Mitochondrial ribosomal protein L38 (mRpL38), Drosophila melanogaster [Q9VY48]

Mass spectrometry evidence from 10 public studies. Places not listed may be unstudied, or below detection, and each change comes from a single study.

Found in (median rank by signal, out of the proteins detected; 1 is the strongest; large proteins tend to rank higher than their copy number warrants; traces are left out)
  flight muscle | no. 580 of 2200 (1 study)
  whole body | no. 1900 of 4900 (2 studies, 1700 to 2000)
  larva | no. 2000 of 5100 (2 studies, 1700 to 2300)
  prepupa | no. 2800 of 6900 (1 study)
  head | no. 2800 of 5800 (2 studies, 2700 to 2800)
  testis | no. 2900 of 5700 (1 study)

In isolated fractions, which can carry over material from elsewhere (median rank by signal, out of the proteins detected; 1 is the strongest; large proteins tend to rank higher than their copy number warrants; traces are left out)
  L2-4 cells, final pellet | no. 930 of 3300 (1 study)
  L2-4 cells, membranes | no. 1000 of 3900 (1 study)

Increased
  whole third instar Drosophila melanogaster larvae; heterozygous atg2 mutation vs mtDNA mutator alone: 1.8x (n=4)
  whole third instar Drosophila melanogaster larvae; heterozygous dilp1 mutation vs mtDNA mutator alone: 1.8x (n=4)

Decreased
  whole third instar Drosophila melanogaster larvae; POLγ exonuclease-deficient mtDNA mutator vs tamas wild-type control: 1.9x (n=4)

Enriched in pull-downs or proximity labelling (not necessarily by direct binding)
  anti-GFP pull-downs from ovaries of transgenic Drosophila melanogaster flies; Hrp48-GFP pull-down vs GFP alone: quantified only in Hrp48 (n=3)
  anti-GFP pull-downs from ovaries of transgenic Drosophila melanogaster flies; Vasa-GFP pull-down vs GFP alone: quantified only in Vasa (n=3)

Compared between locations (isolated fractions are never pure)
  Drosophila melanogaster; jump muscle vs flight muscle: 2.2x lower (n=2)